## ARMC10 (Armadillo repeat-containing protein 10) in Homo sapiens [Q8N2F6] (entries 1 to 294 of 588)

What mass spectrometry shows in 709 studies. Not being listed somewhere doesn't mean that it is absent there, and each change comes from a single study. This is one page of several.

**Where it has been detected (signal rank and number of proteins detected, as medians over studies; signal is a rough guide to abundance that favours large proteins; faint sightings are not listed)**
  patient-derived tumoroids; #820 of 6600 (1 study)
  2-cell embryo; #920 of 6100 (1 study)
  iPSC-derived astrocytes; #1000 of 6800 (3 studies, 760 to 3800)
  SK-BR-3 cells; #960 of 5600 (1 study)
  Ishikawa cells; #1100 of 6800 (1 study)
  germinal vesicle oocytes; #1100 of 6000 (1 study)
  VCaP cells; #1200 of 6300 (2 studies, 720 to 1600)
  temporal cortex; #1000 of 4800 (2 studies, 850 to 1200)
  valve interstitial cells; #1400 of 7600 (1 study)
  HCT-15 cells; #1300 of 5900 (2 studies, 85 to 2600)
  skin organoid epidermis; #1500 of 7100 (1 study)
  RH36 cells; #1200 of 4300 (1 study)
  skin tumor; #1500 of 6500 (1 study)
  proximal tubular epithelial cells; #1600 of 6400 (1 study)
  SW620 cells; #1600 of 6700 (4 studies, 1400 to 2400)
  MCF7 and T47D cells; #1700 of 7400 (1 study)
  N/TERT-1 keratinocytes; #1700 of 6900 (1 study)
  BT-474 cells; #1800 of 7700 (2 studies, 1500 to 2100)
  dentate gyrus; #1400 of 4900 (1 study)
  organotypic epidermis; #1700 of 6700 (1 study)
  mobilized peripheral blood CD34+ cells; #1900 of 8300 (1 study)
  diffuse intrinsic pontine glioma cells; #1300 of 3800 (1 study)
  adrenal gland; #1700 of 6300 (3 studies, 1600 to 3400)
  EBC-1 cells; #1500 of 5000 (2 studies, 1200 to 1800)
  SW480 cells; #1800 of 6900 (7 studies, 1100 to 3200)
  KM12SM cells; #1700 of 6700 (1 study)
  bile duct; #1500 of 4600 (1 study)
  blastocyst; #1700 of 5800 (1 study)
  intestinal organoid monolayers (Homo sapiens with microbial community); #1800 of 6300 (1 study)
  SNU-387 cells; #1800 of 6300 (2 studies, 1600 to 1900)
  MCF10A cells; #1900 of 6800 (6 studies, 1200 to 3400)
  leukemic stem/progenitor cells; #2000 of 7800 (1 study)
  AsPC-1 cells; #1900 of 6700 (1 study)
  iPSC-derived macrophages; #2000 of 7200 (2 studies, 580 to 3300)
  OV231 cells; #2000 of 7200 (1 study)
  HPAC cells; #1900 of 6100 (1 study)
  craniopharyngioma; #1400 of 3600 (1 study)
  brain; #1700 of 4900 (4 studies, 1200 to 2600)
  Calu-3 cells; #2100 of 7400 (2 studies, 1200 to 2900)
  mesangial cells; #2000 of 6800 (1 study)
  T47D cells; #1800 of 5600 (3 studies, 1700 to 3200)
  hepatic stellate cells; #2000 of 6400 (1 study)
  glioblastoma primary cells; #1400 of 3200 (1 study)
  ME-1 cells; #1900 of 5800 (1 study)
  451Lu cells; #1600 of 4000 (1 study)
  OVSAHO cells; #1800 of 5000 (1 study)
  anterior lens capsule; #1800 of 5500 (1 study)
  cultured breast cell line; #2100 of 6900 (1 study)
  colorectal cancer organoids; #2000 of 6200 (3 studies, 1700 to 2800)
  articular chondrocytes; #2200 of 7200 (1 study)
  LNCaP cells; #2000 of 6300 (5 studies, 1500 to 2500)
  AML cells; #1900 of 5800 (4 studies, 1800 to 3800)
  SW1463 cells; #2400 of 8600 (1 study)
  MIA PaCa-2 cells; #2000 of 6500 (6 studies, 1400 to 3100)
  neural stem cells; #2300 of 8400 (2 studies, 1800 to 2800)
  LNCaP AI cells; #2100 of 6700 (1 study)
  peripheral blood leukemia cells; #1900 of 5600 (3 studies, 1900 to 2500)
  OE19 cells; #1500 of 3200 (1 study)
  heart left ventricle; #1900 of 5500 (3 studies, 1900 to 3200)
  jejunal enteroids; #2100 of 6700 (1 study)
  brainstem; #1600 of 4000 (1 study)
  peripheral blood AML blasts; #1900 of 5500 (1 study)
  tumor; #2100 of 6200 (1 study)
  MDA-MB-231-LM2 cells; #2000 of 5600 (1 study)
  KM12C cells; #2200 of 6800 (1 study)
  temporal lobe; #1600 of 3800 (1 study)
  KURAMOCHI cells; #1900 of 5100 (1 study)
  iPSC-derived neurons; #2200 of 6900 (3 studies, 2100 to 3300)
  LS1034 cells; #2400 of 7900 (1 study)
  pancreatic tumor; #2400 of 8200 (2 studies, 2100 to 2700)
  H460 cells; #2200 of 6500 (1 study)
  SH-SY5Y cells; #2400 of 8000 (10 studies, middle half 1900 to 3200)
  AML blasts; #2000 of 5800 (2 studies, 1600 to 2400)
  hepatocytes; #1800 of 4300 (6 studies, 1200 to 2500)
  colorectal adenoma; #2000 of 5200 (2 studies, 1800 to 2100)
  prefrontal cortex; #2500 of 8500 (1 study)
  LGG275 astrocytoma cells; #2000 of 5300 (1 study)
  Calu-3 cells (Homo sapiens with Severe acute respiratory syndrome coronavirus 2); #2400 of 7400 (4 studies, 1600 to 2800)
  myospheres; #1400 of 2500 (1 study)
  ovarian tumor; #2300 of 7300 (3 studies, 1900 to 2800)
  NCI-H660 cells; #2700 of 9500 (1 study)
  premotor cortex; #1700 of 3700 (1 study)
  OE33 cells; #1900 of 4600 (2 studies, 1700 to 2100)
  Capan-2 cells; #2000 of 4900 (1 study)
  NB1 cells; #2600 of 8300 (2 studies, 2500 to 2600)
  neutrophils; #1700 of 3800 (2 studies, 1100 to 2300)
  enteroids; #2200 of 6300 (1 study)
  adrenal medulla; #1400 of 2400 (1 study)
  SNU-C5 cells (Homo sapiens with Escherichia coli); #2700 of 9100 (1 study)
  cerebral cortex; #1900 of 4600 (4 studies, 1500 to 2000)
  astrocytes; #2100 of 5600 (1 study)
  occipital cortex; #1800 of 3800 (1 study)
  cultured adipocytes; #2200 of 6000 (1 study)
  low-grade serous ovarian carcinoma cell lines; #2100 of 5500 (1 study)
  A431 cells; #2600 of 7900 (3 studies, 2400 to 3000)
  RT-112 cells; #1500 of 2600 (1 study)
  olfactory bulb; #1700 of 3300 (1 study)
  H441 cells; #2500 of 7600 (3 studies, 1300 to 2600)
  bone marrow plasma cells; #2000 of 4900 (2 studies, 1900 to 2200)
  thyroid gland; #1800 of 4000 (1 study)
  white matter; #2400 of 6900 (1 study)
  iPSC-derived endothelial cells; #2400 of 6700 (1 study)
  MCF-7 cells; #2100 of 5000 (25 studies, middle half 1400 to 2700)
  mitral valve; #1600 of 3000 (1 study)
  mesenchymal stem cells; #2400 of 6800 (3 studies, 1800 to 4600)
  SiHa cells (Homo sapiens with Human papillomavirus type 16); #1800 of 3900 (1 study)
  parietal cortex; #1800 of 3700 (1 study)
  muscle-tendon tissue; #1600 of 3000 (1 study)
  kidney cortex; #2300 of 6200 (1 study)
  colon organoids; #2600 of 7500 (1 study)
  OVCAR-3 cells; #2800 of 8700 (2 studies, 2700 to 2800)
  RD cells; #2600 of 7700 (2 studies, 2200 to 3000)
  skeletal muscle myotubes; #1700 of 3400 (2 studies, 1300 to 2200)
  pancreas; #2300 of 6200 (3 studies, 2200 to 2400)
  iPSC-derived cardiomyocytes; #2300 of 6000 (3 studies, 2300 to 3200)
  MOLT-4 cells; #2300 of 6100 (1 study)
  Panc 10.05 cells; #2200 of 5500 (1 study)
  Caco-2 cells (Homo sapiens with Severe acute respiratory syndrome coronavirus 2); #2600 of 7400 (1 study)
  nasal mucosa; #1900 of 4000 (1 study)
  head and neck squamous cell carcinoma tumor; #2900 of 9200 (1 study)
  urothelial tumor cells; #1800 of 3700 (1 study)
  iPSC-derived retinal pigment epithelium; #2600 of 7600 (1 study)
  SK-MEL-2 cells; #2400 of 6600 (1 study)
  breast tumor; #2100 of 4700 (4 studies, 1100 to 2700)
  synovial membrane; #2500 of 7000 (1 study)
  SNU-C5 cells; #2700 of 8000 (1 study)
  THP-1 macrophages; #2300 of 5500 (2 studies, 2000 to 2500)
  liver metastasis; #2600 of 7000 (1 study)
  Caco-2 cells; #2600 of 7100 (2 studies)
  SEM cells; #2800 of 8100 (1 study)
  NCI-H1975 cells; #2700 of 7900 (1 study)
  SK-MEL-28 cells; #2600 of 7000 (2 studies, 1700 to 3400)
  A549 cells (Homo sapiens with Influenza A virus); #2800 of 8600 (3 studies, 1600 to 2900)
  HT-29 cells; #2800 of 8300 (4 studies, 2500 to 3500)
  prostate cancer organoids; #2600 of 7100 (1 study)
  telencephalic organoids; #2400 of 5900 (1 study)
  BLM cells; #2700 of 7700 (1 study)
  primary hepatocytes; #2300 of 5400 (2 studies, 2200 to 2300)
  HUVEC; #2700 of 7500 (4 studies, 1700 to 3200)
  gastric cancer cell lines; #2700 of 7500 (1 study)
  astrocytes (Homo sapiens with Severe acute respiratory syndrome coronavirus 2); #2300 of 5600 (1 study)
  CaOV3 cells; #2200 of 5000 (1 study)
  astrocytes (Homo sapiens with Human immunodeficiency virus 1 with Severe acute respiratory syndrome coronavirus 2); #2400 of 5600 (1 study)
  Huh7 cells (Homo sapiens with SARS coronavirus); #2500 of 6500 (1 study)
  peripheral blood mononuclear cells; #2500 of 6100 (4 studies, 1500 to 4400)
  mammary xenograft tumor (Homo sapiens with Mus musculus); #2900 of 8100 (1 study)
  HMy2.C1R cells; #2800 of 7700 (1 study)
  22Rv1 cells; #2300 of 5200 (5 studies, 2000 to 3200)
  high-grade glioma; #2200 of 4600 (1 study)
  HL-60 cells; #2500 of 5800 (2 studies, 2100 to 2800)
  K562 cells; #2700 of 7000 (15 studies, middle half 2500 to 3100)
  cardiac endothelial cells; #3000 of 8400 (1 study)
  SU.86.86 cells; #2900 of 7900 (1 study)
  HT-1080 cells; #2700 of 6600 (4 studies, 2500 to 3000)
  adipose tissue mast cells; #1800 of 3000 (1 study)
  renal proximal tubular epithelial cells (Homo sapiens with BK polyomavirus); #2800 of 7500 (1 study)
  HPAF-II cells; #2300 of 4900 (1 study)
  kidney tubulointerstitium; #2700 of 6800 (1 study)
  renal proximal tubular epithelial cells; #2900 of 7500 (1 study)
  EGI-1 cells; #2500 of 5800 (1 study)
  endothelial colony forming cells; #3000 of 8300 (1 study)
  exocrine pancreas; #2500 of 5800 (2 studies, 2400 to 2700)
  retinal pigment epithelium; #2800 of 7100 (1 study)
  skin; #2400 of 5000 (4 studies, 1700 to 3300)
  pancreatic neuroendocrine neoplasm; #2800 of 7000 (1 study)
  prostate cancer cells; #3100 of 8400 (2 studies, 2500 to 3600)
  granulosa cells; #2400 of 5200 (2 studies, 1700 to 3100)
  pancreatic islets; #2800 of 6900 (1 study)
  iPSC-derived dopaminergic neurons; #3100 of 8800 (1 study)
  kidney endothelial cells; #3100 of 8500 (1 study)
  PEO1 cells; #2700 of 6300 (1 study)
  chronic lymphocytic leukemia cells; #2100 of 3800 (3 studies, 1900 to 2800)
  COR-L24 cells; #3100 of 8500 (1 study)
  microglia; #2900 of 7200 (1 study)
  GAMG cells; #2800 of 7000 (2 studies, 2300 to 3300)
  TT cells; #3000 of 8100 (1 study)
  myocardium; #2600 of 6000 (1 study)
  iPSC-derived neuronal cells; #3000 of 7600 (1 study)
  DAOY cells; #2600 of 5900 (2 studies, 2400 to 2800)
  DU145 cells; #2700 of 6200 (2 studies, 2300 to 3100)
  endometrium; #2100 of 4000 (1 study)
  cancer cell lines; #2800 of 6900 (2 studies, 2700 to 3000)
  Ramos cells; #2500 of 5400 (2 studies, 2000 to 3000)
  urothelial cells; #3000 of 7500 (1 study)
  SW480 and SW620 cells; #2100 of 3700 (1 study)
  paraganglioma; #2000 of 3500 (1 study)
  urothelial cells (Homo sapiens with BK polyomavirus); #3000 of 7500 (1 study)
  thoracic aorta; #2800 of 6800 (1 study)
  aortic valve; #2100 of 3800 (1 study)
  cerebellum; #2100 of 3800 (3 studies, 1800 to 2400)
  skin mast cells; #1900 of 2900 (1 study)
  cortical organoids; #2400 of 4900 (3 studies, 1700 to 3100)
  CD4+CCR6+ T cells; #2400 of 5000 (1 study)
  colon goblet cells; #2800 of 6800 (1 study)
  placenta barrier model; #2900 of 7000 (1 study)
  keratinocytes; #2200 of 4100 (4 studies)
  bone marrow stromal stem cells; #2100 of 3700 (1 study)
  U2OS cells; #2800 of 6600 (13 studies, middle half 2600 to 3600)
  iPSC-derived midbrain dopaminergic neurons; #2900 of 6800 (2 studies, 2600 to 3100)
  intestinal epithelial cell monolayers; #2600 of 5500 (1 study)
  RCC4 cells; #2800 of 6300 (1 study)
  kidney; #2300 of 4200 (4 studies, 1700 to 3800)
  MEL202 R625G-DEG cells; #3100 of 7900 (1 study)
  DKFZ-BT40 cells; #2600 of 5600 (1 study)
  NCI-H292 cells; #2700 of 6000 (1 study)
  CD34+ bone marrow cells; #2200 of 4100 (1 study)
  colorectal tumor; #3100 of 8000 (2 studies, 3000 to 3200)
  cultured cancer cells; #3200 of 8300 (1 study)
  T24 cells; #3100 of 7700 (2 studies, 2700 to 3500)
  glioma stem cells; #3300 of 8500 (2 studies, 2200 to 4300)
  WM239A cells; #3000 of 7200 (1 study)
  HCCLM3 cells; #2700 of 5800 (1 study)
  MDA-MB-468 cells; #2800 of 6200 (4 studies, 2000 to 5100)
  colon cancer cells; #2800 of 6100 (1 study)
  SK-MEL-147 cells; #3200 of 8000 (1 study)
  iPSC-derived cardiac cells; #3000 of 6800 (1 study)
  iPS cells; #3000 of 7100 (2 studies, 2900 to 3100)
  nasal epithelium ALI culture (Homo sapiens with Severe acute respiratory syndrome coronavirus 2); #2300 of 4300 (1 study)
  nasal epithelium ALI culture; #2300 of 4300 (1 study)
  GP2d cells; #2800 of 6200 (1 study)
  KM12 cells; #2700 of 5500 (2 studies, 2200 to 3100)
  ABC-1 cells; #2100 of 3300 (1 study)
  blood outgrowth endothelial cells; #3300 of 8300 (1 study)
  exocrine pancreas parenchyma; #2800 of 5900 (1 study)
  amniotic fluid cells; #1900 of 2700 (1 study)
  lung endothelial cells; #3300 of 8500 (1 study)
  hippocampal graft (Homo sapiens with Mus musculus); #3200 of 7600 (1 study)
  DKFZ-BT66 cells; #2700 of 5700 (1 study)
  brain endothelial cells; #3300 of 8500 (1 study)
  HFF-1 cells; #3100 of 7200 (2 studies, 2800 to 3400)
  HaCaT cells; #3100 of 7100 (4 studies, 930 to 3700)
  AMO-1 cells; #2600 of 5300 (1 study)
  BE(2)-C cells; #3100 of 7400 (1 study)
  liver endothelial cells; #3300 of 8400 (1 study)
  LS180 cells; #3800 of 11000 (1 study)
  LS174T cells; #2800 of 6000 (1 study)
  aortic endothelial cells; #3400 of 8600 (1 study)
  U1 cells (Homo sapiens with Human immunodeficiency virus 1); #3000 of 6400 (1 study)
  hippocampus; #2500 of 4500 (2 studies, 2300 to 2600)
  A673 cells; #2800 of 5900 (2 studies, 2700 to 3000)
  DLD-1 cells; #3300 of 7800 (4 studies, 2300 to 3500)
  NB4 cells; #2600 of 4900 (2 studies)
  CD34+ hematopoietic stem/progenitor cells; #3100 of 7000 (1 study)
  cerebral organoids; #2900 of 6100 (6 studies, 1700 to 4300)
  jejunal mucosa; #3000 of 6400 (1 study)
  T cells; #2400 of 4100 (2 studies)
  synovial fibroblasts; #2900 of 6000 (1 study)
  PC-3 cells; #3200 of 7200 (6 studies, 2600 to 4000)
  coronary artery smooth muscle cells; #2300 of 3800 (1 study)
  monocyte-derived macrophages; #2800 of 5700 (7 studies, 1800 to 3900)
  HCT116 cells; #3000 of 6300 (21 studies, middle half 2400 to 3500)
  OECM-1 cells; #3100 of 6700 (1 study)
  Jurkat cells; #3100 of 6800 (9 studies, middle half 2700 to 4000)
  MEG-01 cells; #3200 of 7300 (2 studies, 3200 to 3300)
  NALM-6 cells; #3400 of 8100 (1 study)
  IGROV1 cells; #2700 of 5200 (1 study)
  U251 cells; #2800 of 5400 (1 study)
  A549 cells; #3200 of 7100 (18 studies, middle half 2700 to 3900)
  ARPE-19 cells; #3100 of 6600 (2 studies, 2500 to 3600)
  colon; #2800 of 5600 (2 studies, 2600 to 3000)
  MV4-11 cells; #3200 of 7000 (4 studies, 2400 to 3300)
  BT40 cells; #2600 of 4600 (1 study)
  myotubes; #2600 of 4800 (1 study)
  rectal cancer; #2400 of 4000 (1 study)
  MOLM-13 cells; #3300 of 7600 (2 studies, 3300 to 3400)
  transplanted colon organoids; #2600 of 4700 (1 study)
  iPSC-derived astrocytes (Homo sapiens with JC polyomavirus); #3300 of 7600 (1 study)
  QH cells; #2300 of 3500 (1 study)
  UM-UC-3 cells; #2100 of 3100 (1 study)
  cardiac fibroblasts; #2400 of 3900 (1 study)
  left ventricle; #3000 of 6200 (3 studies, 2100 to 3200)
  heart; #2500 of 4300 (2 studies, 2200 to 2900)
  MM.1S cells; #2900 of 5900 (3 studies, 2700 to 4600)
  lung; #2800 of 5300 (4 studies, 1500 to 3400)
  Hs 578T cells; #2900 of 5800 (1 study)
  liver; #2700 of 4900 (14 studies, middle half 2300 to 2800)
  stem cell-derived cerebral organoids; #2900 of 5600 (1 study)
  pericytes; #3100 of 6500 (1 study)
  liver spheroids; #3000 of 5900 (1 study)
  RKO cells; #3200 of 7000 (5 studies, 1700 to 3400)
  brown adipocytes; #2100 of 3100 (1 study)
  SaOS-2 cells; #3200 of 7000 (1 study)
  SKM-1 cells; #3000 of 6000 (1 study)
  neurons; #3000 of 5800 (1 study)
  iPSC-derived cortical neurons; #2900 of 5500 (2 studies, 2600 to 3100)
  iPSC-derived neural cells; #3600 of 8300 (1 study)
  HSMM-C3 cells; #2500 of 4100 (1 study)
  low-grade serous ovarian cancer cells; #2300 of 3400 (1 study)
  Huh7 cells; #3400 of 7400 (9 studies, middle half 3200 to 3400)
  PL-21 cells; #3000 of 5700 (1 study)
  Huh7 cells (Homo sapiens with Severe acute respiratory syndrome coronavirus 2); #3400 of 7600 (1 study)
  interventricular septum; #2900 of 5400 (1 study)
  H1299 cells; #3000 of 5900 (2 studies, 2700 to 3300)
  cancer-associated fibroblasts; #3200 of 6700 (2 studies, 2800 to 3600)